BT_2159 (Putative oxidoreductase) in Bacteroides thetaiotaomicron

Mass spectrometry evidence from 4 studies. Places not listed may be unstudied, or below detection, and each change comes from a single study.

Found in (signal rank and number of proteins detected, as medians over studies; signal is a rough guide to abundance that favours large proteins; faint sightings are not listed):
* cultured cells (Bacteroides thetaiotaomicron with Agathobacter rectalis)	#550 of 2000 (1 study)
* cultured cells	#750 of 1900 (4 studies, 480 to 1500)

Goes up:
* rokA (glucokinase) deletion vs wild type [whole cells of Bacteroides thetaiotaomicron VPI-5482]: 15× (n=5)
* rokA deletion in ppGpp0 background vs ppGpp0 alone [whole cells of Bacteroides thetaiotaomicron VPI-5482]: 22× (n=6)

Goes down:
* egg-white protein vs glucose as sole carbon source [Bacteroides thetaiotaomicron VPI-5482 cultures in minimal medium]: 4.7× (n=3)
* mucin vs glucose as sole carbon source [Bacteroides thetaiotaomicron VPI-5482 cultures in minimal medium]: 7.2× (n=3)
* soy protein vs glucose as sole carbon source [Bacteroides thetaiotaomicron VPI-5482 cultures in minimal medium]: 4.7× (n=3)
* egg-white protein vs yeast protein as sole carbon source [Bacteroides thetaiotaomicron VPI-5482 cultures in minimal medium]: 6.8× (n=4)
* BT1221 (G6PDH) deletion vs wild type [whole cells of Bacteroides thetaiotaomicron VPI-5482]: 1.9× (n=6)